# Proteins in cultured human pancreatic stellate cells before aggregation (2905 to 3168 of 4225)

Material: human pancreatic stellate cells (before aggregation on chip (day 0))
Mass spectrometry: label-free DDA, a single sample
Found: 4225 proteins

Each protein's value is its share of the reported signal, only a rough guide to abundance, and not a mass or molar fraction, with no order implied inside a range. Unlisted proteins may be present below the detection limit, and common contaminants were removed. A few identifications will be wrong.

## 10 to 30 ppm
ABCB7 (Iron-sulfur clusters transporter ABCB7, mitochondrial) [O75027]; ABHD16A (Phosphatidylserine lipase ABHD16A) [O95870]; ABRAXAS2 (BRISC complex subunit Abraxas 2) [Q15018]; ACSL1 (Long-chain-fatty-acid--CoA ligase 1) [P33121]; ACSL5 (Long-chain-fatty-acid--CoA ligase 5) [Q9ULC5]; ADO (2-aminoethanethiol dioxygenase) [Q96SZ5]; AFDN (Afadin) [P55196]; AFG2A (ATPase family gene 2 protein homolog A) [Q8NB90]; AKAP8 (A-kinase anchor protein 8) [O43823]; ALAD (Delta-aminolevulinic acid dehydratase) [P13716]; ALDH5A1 (Succinate-semialdehyde dehydrogenase, mitochondrial) [P51649]; ANO6 (Anoctamin-6) [Q4KMQ2]; APOBEC3C (DNA dC->dU-editing enzyme APOBEC-3C) [Q9NRW3]; APP (Amyloid-beta precursor protein) [P05067]; APPL2 (DCC-interacting protein 13-beta) [Q8NEU8]; ARHGAP35 (Rho GTPase-activating protein 35) [Q9NRY4]; ARHGEF7 (Rho guanine nucleotide exchange factor 7) [Q14155]; ASCC3 (Activating signal cointegrator 1 complex subunit 3) [Q8N3C0]; ASF1A (Histone chaperone ASF1A) [Q9Y294]; ASMTL (Probable bifunctional dTTP/UTP pyrophosphatase/methyltransferase protein) [O95671]; ATG12 (Ubiquitin-like protein ATG12) [O94817]; ATP5MG (ATP synthase F(0) complex subunit g, mitochondrial) [O75964].
ATP6AP1 (V-type proton ATPase subunit S1) [Q15904]; ATP6V1F (V-type proton ATPase subunit F) [Q16864]; AURKB (Aurora kinase B) [Q96GD4]; BABAM2 (BRISC and BRCA1-A complex member 2) [Q9NXR7]; BCKDK (Branched-chain alpha-ketoacid dehydrogenase kinase) [O14874]; BET1 (BET1 homolog) [O15155]; BTAF1 (TATA-binding protein-associated factor 172) [O14981]; CAMK2D (Calcium/calmodulin-dependent protein kinase type II subunit delta) [Q13557]; CASP8 (Caspase-8) [Q14790]; CCDC43 (Coiled-coil domain-containing protein 43) [Q96MW1]; CD58 (Lymphocyte function-associated antigen 3) [P19256]; CDK6 (Cyclin-dependent kinase 6) [Q00534]; CEP43 (Centrosomal protein 43) [O95684]; CERS6 (Ceramide synthase 6) [Q6ZMG9]; CFAP298 (Cilia- and flagella-associated protein 298) [P57076]; CHCHD4 (Mitochondrial intermembrane space import and assembly protein 40) [Q8N4Q1]; CHID1 (Chitinase domain-containing protein 1) [Q9BWS9]; CHMP2A (Charged multivesicular body protein 2a) [O43633]; CKAP2 (Cytoskeleton-associated protein 2) [Q8WWK9]; CLGN (Calmegin) [O14967]; CMSS1 (Protein CMSS1) [Q9BQ75]; CNOT3 (CCR4-NOT transcription complex subunit 3) [O75175].
CNTNAP1 (Contactin-associated protein 1) [P78357]; COG1 (Conserved oligomeric Golgi complex subunit 1) [Q8WTW3]; COL14A1 (Collagen alpha-1(XIV) chain) [Q05707]; COMMD4 (COMM domain-containing protein 4) [Q9H0A8]; COX7B (Cytochrome c oxidase subunit 7B, mitochondrial) [P24311]; CREB1 (Cyclic AMP-responsive element-binding protein 1) [P16220]; CRIP2 (Cysteine-rich protein 2) [P52943]; DCUN1D5 (DCN1-like protein 5) [Q9BTE7]; DDI2 (Protein DDI1 homolog 2) [Q5TDH0]; DDX3Y (ATP-dependent RNA helicase DDX3Y) [O15523]; DDX50 (ATP-dependent RNA helicase DDX50) [Q9BQ39]; DHODH (Dihydroorotate dehydrogenase (quinone), mitochondrial) [Q02127]; DHRS11 (Dehydrogenase/reductase SDR family member 11) [Q6UWP2]; DHRS2 (Dehydrogenase/reductase SDR family member 2, mitochondrial) [Q13268]; DHRS4 (Dehydrogenase/reductase SDR family member 4) [Q9BTZ2]; DIMT1 (Dimethyladenosine transferase) [Q9UNQ2]; DIS3L2 (DIS3-like exonuclease 2) [Q8IYB7]; DMAC2L (ATP synthase subunit s, mitochondrial) [Q99766]; DNAJB2 (DnaJ homolog subfamily B member 2) [P25686]; DNM3 (Dynamin-3) [Q9UQ16]; DNMBP (Dynamin-binding protein) [Q6XZF7]; DNPH1 (5-hydroxymethyl-dUMP N-hydrolase) [O43598].
DUSP23 (Dual specificity protein phosphatase 23) [Q9BVJ7]; EIF1 (Eukaryotic translation initiation factor 1) [P41567]; ELMOD2 (ELMO domain-containing protein 2) [Q8IZ81]; ELP5 (Elongator complex protein 5) [Q8TE02]; ELP6 (Elongator complex protein 6) [Q0PNE2]; EPHB2 (Ephrin type-B receptor 2) [P29323]; EPN1 (Epsin-1) [Q9Y6I3]; ERCC6L (DNA excision repair protein ERCC-6-like) [Q2NKX8]; ERGIC2 (Endoplasmic reticulum-Golgi intermediate compartment protein 2) [Q96RQ1]; EXOC1 (Exocyst complex component 1) [Q9NV70]; EXOC3 (Exocyst complex component 3) [O60645]; FADS1 (Acyl-CoA (8-3)-desaturase) [O60427]; FAM20B (Glycosaminoglycan xylosylkinase) [O75063]; FBXO7 (F-box only protein 7) [Q9Y3I1]; FER1L6 (Fer-1-like protein 6) [Q2WGJ9]; GALNS (N-acetylgalactosamine-6-sulfatase) [P34059]; GEMIN2 (Gem-associated protein 2) [O14893]; GGA2 (ADP-ribosylation factor-binding protein GGA2) [Q9UJY4]; GINS2 (DNA replication complex GINS protein PSF2) [Q9Y248]; GLA (Alpha-galactosidase A) [P06280]; GNAI1 (Guanine nucleotide-binding protein G(i) subunit alpha-1) [P63096]; GNG10 (Guanine nucleotide-binding protein G(I)/G(S)/G(O) subunit gamma-10) [P50151].
GNL2 (Nucleolar GTP-binding protein 2) [Q13823]; GOSR2 (Golgi SNAP receptor complex member 2) [O14653]; GPAA1 (GPI-anchor transamidase component GPAA1) [O43292]; GSKIP (GSK3B-interacting protein) [Q9P0R6]; GSTM2 (Glutathione S-transferase Mu 2) [P28161]; GTF2A2 (Transcription initiation factor IIA subunit 2) [P52657]; GTPBP1 (GTP-binding protein 1) [O00178]; GUSB (Beta-glucuronidase) [P08236]; H6PD (GDH/6PGL endoplasmic bifunctional protein) [O95479]; HAUS4 (HAUS augmin-like complex subunit 4) [Q9H6D7]; HDHD2 (Haloacid dehalogenase-like hydrolase domain-containing protein 2) [Q9H0R4]; HMGA2 (High mobility group protein HMGI-C) [P52926]; HPGD (15-hydroxyprostaglandin dehydrogenase [NAD(+)]) [P15428]; HRAS (GTPase HRas) [P01112]; HSPA13 (Heat shock 70 kDa protein 13) [P48723]; IMP4 (U3 small nucleolar ribonucleoprotein protein IMP4) [Q96G21]; INTS1 (Integrator complex subunit 1) [Q8N201]; INTS14 (Integrator complex subunit 14) [Q96SY0]; ISOC2 (Isochorismatase domain-containing protein 2) [Q96AB3]; ITGA7 (Integrin alpha-7) [Q13683]; KIF13A (Kinesin-like protein KIF13A) [Q9H1H9]; KIF23 (Kinesin-like protein KIF23) [Q02241].
KIF4A (Chromosome-associated kinesin KIF4A) [O95239]; KIFC1 (Kinesin-like protein KIFC1) [Q9BW19]; LAMTOR3 (Ragulator complex protein LAMTOR3) [Q9UHA4]; LARP4 (La-related protein 4) [Q71RC2]; LEMD2 (LEM domain-containing protein 2) [Q8NC56]; LGALS8 (Galectin-8) [O00214]; LGMN (Legumain) [Q99538]; LPP (Lipoma-preferred partner) [Q93052]; LSM1 (U6 snRNA-associated Sm-like protein LSm1) [O15116]; LSM5 (U6 snRNA-associated Sm-like protein LSm5) [Q9Y4Y9]; LXN (Latexin) [Q9BS40]; MAIP1 (m-AAA protease-interacting protein 1, mitochondrial) [Q8WWC4]; MAK16 (Protein MAK16 homolog) [Q9BXY0]; MCFD2 (Multiple coagulation factor deficiency protein 2) [Q8NI22]; METAP1 (Methionine aminopeptidase 1) [P53582]; MGAT2 (Alpha-1,6-mannosyl-glycoprotein 2-beta-N-acetylglucosaminyltransferase) [Q10469]; MKI67 (Proliferation marker protein Ki-67) [P46013]; MORF4L2 (Mortality factor 4-like protein 2) [Q15014]; MPHOSPH10 (U3 small nucleolar ribonucleoprotein protein MPP10) [O00566]; MPRIP (Myosin phosphatase Rho-interacting protein) [Q6WCQ1]; MRPL10 (Large ribosomal subunit protein uL10m) [Q7Z7H8]; MRPL30 (Large ribosomal subunit protein uL30m) [Q8TCC3].
MRPL43 (Large ribosomal subunit protein mL43) [Q8N983]; MRPL51 (Large ribosomal subunit protein mL51) [Q4U2R6]; MRPL9 (Large ribosomal subunit protein bL9m) [Q9BYD2]; MRPS18B (Small ribosomal subunit protein mS40) [Q9Y676]; MRPS25 (Small ribosomal subunit protein mS25) [P82663]; MRPS34 (Small ribosomal subunit protein mS34) [P82930]; MRPS9 (Small ribosomal subunit protein uS9m) [P82933]; MSI2 (RNA-binding protein Musashi homolog 2) [Q96DH6]; MT-CO1 (Cytochrome c oxidase subunit 1) [P00395]; MTRR (Methionine synthase reductase) [Q9UBK8]; MYEF2 (Myelin expression factor 2) [Q9P2K5]; MYLK (Myosin light chain kinase, smooth muscle) [Q15746]; NCAPD3 (Condensin-2 complex subunit D3) [P42695]; NCBP2 (Nuclear cap-binding protein subunit 2) [P52298]; NDUFAF4 (NADH dehydrogenase [ubiquinone] 1 alpha subcomplex assembly factor 4) [Q9P032]; NDUFB8 (NADH dehydrogenase [ubiquinone] 1 beta subcomplex subunit 8, mitochondrial) [O95169]; NGDN (Neuroguidin) [Q8NEJ9]; NIPSNAP1 (Protein NipSnap homolog 1) [Q9BPW8]; NLE1 (Notchless protein homolog 1) [Q9NVX2]; NME7 (Nucleoside diphosphate kinase homolog 7) [Q9Y5B8]; NOB1 (RNA-binding protein NOB1) [Q9ULX3]; NOL6 (Nucleolar protein 6) [Q9H6R4].
NR2F2 (COUP transcription factor 2) [P24468]; NUBP2 (Cytosolic Fe-S cluster assembly factor NUBP2) [Q9Y5Y2]; NUDCD3 (NudC domain-containing protein 3) [Q8IVD9]; NUMB (Protein numb homolog) [P49757]; OBSL1 (Obscurin-like protein 1) [O75147]; OCIAD2 (OCIA domain-containing protein 2) [Q56VL3]; OCLN (Occludin) [Q16625]; ODF2 (Outer dense fiber protein 2) [Q5BJF6]; OSTF1 (Osteoclast-stimulating factor 1) [Q92882]; P3H3 (Prolyl 3-hydroxylase 3) [Q8IVL6]; PAF1 (RNA polymerase II-associated factor 1 homolog) [Q8N7H5]; PALS2 (Protein PALS2) [Q9NZW5]; PATL1 (Protein PAT1 homolog 1) [Q86TB9]; PCID2 (PCI domain-containing protein 2) [Q5JVF3]; PIGU (GPI-anchor transamidase component PIGU) [Q9H490]; PIN1 (Peptidyl-prolyl cis-trans isomerase NIMA-interacting 1) [Q13526]; PITHD1 (PITH domain-containing protein 1) [Q9GZP4]; PNKP (Bifunctional polynucleotide phosphatase/kinase) [Q96T60]; POLD2 (DNA polymerase delta subunit 2) [P49005]; POLR1E (DNA-directed RNA polymerase I subunit RPA49) [Q9GZS1]; POLR2L (DNA-directed RNA polymerases I, II, and III subunit RPABC5) [P62875]; PPAN (Suppressor of SWI4 1 homolog) [Q9NQ55].
PPIC (Peptidyl-prolyl cis-trans isomerase C) [P45877]; PPID (Peptidyl-prolyl cis-trans isomerase D) [Q08752]; PPIL4 (Peptidyl-prolyl cis-trans isomerase-like 4) [Q8WUA2]; PPP1R13L (RelA-associated inhibitor) [Q8WUF5]; PPP1R18 (Phostensin) [Q6NYC8]; PRMT3 (Protein arginine N-methyltransferase 3) [O60678]; PSMG4 (Proteasome assembly chaperone 4) [Q5JS54]; PTRH2 (Peptidyl-tRNA hydrolase 2, mitochondrial) [Q9Y3E5]; PUM2 (Pumilio homolog 2) [Q8TB72]; RAB27B (Ras-related protein Rab-27B) [O00194]; RABEP1 (Rab GTPase-binding effector protein 1) [Q15276]; RANBP9 (Ran-binding protein 9) [Q96S59]; RASA1 (Ras GTPase-activating protein 1) [P20936]; RBM27 (RNA-binding protein 27) [Q9P2N5]; RCL1 (RNA 3'-terminal phosphate cyclase-like protein) [Q9Y2P8]; RCOR1 (REST corepressor 1) [Q9UKL0]; RDH14 (Retinol dehydrogenase 14) [Q9HBH5]; REEP6 (Receptor expression-enhancing protein 6) [Q96HR9]; REPS1 (RalBP1-associated Eps domain-containing protein 1) [Q96D71]; RHOT1 (Mitochondrial Rho GTPase 1) [Q8IXI2]; RHPN2 (Rhophilin-2) [Q8IUC4]; RNF114 (E3 ubiquitin-protein ligase RNF114) [Q9Y508].
RNF213 (E3 ubiquitin-protein ligase RNF213) [Q63HN8]; RPAP1 (RNA polymerase II-associated protein 1) [Q9BWH6]; RPS28 (Small ribosomal subunit protein eS28) [P62857]; RRAGC (Ras-related GTP-binding protein C) [Q9HB90]; RSL24D1 (Probable ribosome biogenesis protein RLP24) [Q9UHA3]; S100P (Protein S100-P) [P25815]; SELENOI (Ethanolaminephosphotransferase 1) [Q9C0D9]; SH3BGRL (Adapter SH3BGRL) [O75368]; SH3KBP1 (SH3 domain-containing kinase-binding protein 1) [Q96B97]; SIRT2 (NAD-dependent protein deacetylase sirtuin-2) [Q8IXJ6]; SMARCB1 (SWI/SNF-related matrix-associated actin-dependent regulator of chromatin subfamily B member 1) [Q12824]; SMARCD1 (SWI/SNF-related matrix-associated actin-dependent regulator of chromatin subfamily D member 1) [Q96GM5]; SMARCE1 (SWI/SNF-related matrix-associated actin-dependent regulator of chromatin subfamily E member 1) [Q969G3]; SMIM12 (Small integral membrane protein 12) [Q96EX1]; SMYD5 (Protein-lysine N-trimethyltransferase SMYD5) [Q6GMV2]; SNAP23 (Synaptosomal-associated protein 23) [O00161]; SNX4 (Sorting nexin-4) [O95219]; SNX5 (Sorting nexin-5) [Q9Y5X3]; SNX7 (Sorting nexin-7) [Q9UNH6]; SPARC (SPARC) [P09486]; SPART (Spartin) [Q8N0X7]; SPATS2 (Spermatogenesis-associated serine-rich protein 2) [Q86XZ4].
SRGAP2 (SLIT-ROBO Rho GTPase-activating protein 2) [O75044]; SRSF11 (Serine/arginine-rich splicing factor 11) [Q05519]; SSH3 (Protein phosphatase Slingshot homolog 3) [Q8TE77]; STAG2 (Cohesin subunit SA-2) [Q8N3U4]; STARD7 (StAR-related lipid transfer protein 7, mitochondrial) [Q9NQZ5]; STK3 (Serine/threonine-protein kinase 3) [Q13188]; STRBP (Spermatid perinuclear RNA-binding protein) [Q96SI9]; STRN (Striatin) [O43815]; STX16 (Syntaxin-16) [O14662]; TACC1 (Transforming acidic coiled-coil-containing protein 1) [O75410]; TERF2IP (Telomeric repeat-binding factor 2-interacting protein 1) [Q9NYB0]; TMEM205 (Transmembrane protein 205) [Q6UW68]; TMEM245 (Transmembrane protein 245) [Q9H330]; TMEM256 (Transmembrane protein 256) [Q8N2U0]; TNIK (TRAF2 and NCK-interacting protein kinase) [Q9UKE5]; TNKS1BP1 (182 kDa tankyrase-1-binding protein) [Q9C0C2]; TOP2B (DNA topoisomerase 2-beta) [Q02880]; TOR1B (Torsin-1B) [O14657]; TRA2A (Transformer-2 protein homolog alpha) [Q13595]; TRADD (Tumor necrosis factor receptor type 1-associated DEATH domain protein) [Q15628]; TRAPPC9 (Trafficking protein particle complex subunit 9) [Q96Q05]; UBE2E2 (Ubiquitin-conjugating enzyme E2 E2) [Q96LR5].
UBE2J1 (Ubiquitin-conjugating enzyme E2 J1) [Q9Y385]; UBE2S (Ubiquitin-conjugating enzyme E2 S) [Q16763]; UBR7 (Putative E3 ubiquitin-protein ligase UBR7) [Q8N806]; UBXN6 (UBX domain-containing protein 6) [Q9BZV1]; URB1 (Nucleolar pre-ribosomal-associated protein 1) [O60287]; USP28 (Ubiquitin carboxyl-terminal hydrolase 28) [Q96RU2]; VCAN (Versican core protein) [P13611]; VPS26C (Vacuolar protein sorting-associated protein 26C) [O14972]; VPS35L (VPS35 endosomal protein-sorting factor-like) [Q7Z3J2]; VPS36 (Vacuolar protein-sorting-associated protein 36) [Q86VN1]; VPS52 (Vacuolar protein sorting-associated protein 52 homolog) [Q8N1B4]; WASHC2C (WASH complex subunit 2C) [Q9Y4E1]; WASHC5 (WASH complex subunit 5) [Q12768]; WDR45B (WD repeat domain phosphoinositide-interacting protein 3) [Q5MNZ6]; WDR75 (WD repeat-containing protein 75) [Q8IWA0]; YIPF6 (Protein YIPF6) [Q96EC8]; YTHDF2 (YTH domain-containing family protein 2) [Q9Y5A9]; ZFYVE1 (Zinc finger FYVE domain-containing protein 1) [Q9HBF4]; ZFYVE16 (Zinc finger FYVE domain-containing protein 16) [Q7Z3T8]; ZMYND8 (MYND-type zinc finger-containing chromatin reader ZMYND8) [Q9ULU4]; ZNF622 (Cytoplasmic 60S subunit biogenesis factor ZNF622) [Q969S3]; ZNF638 (Zinc finger protein 638) [Q14966].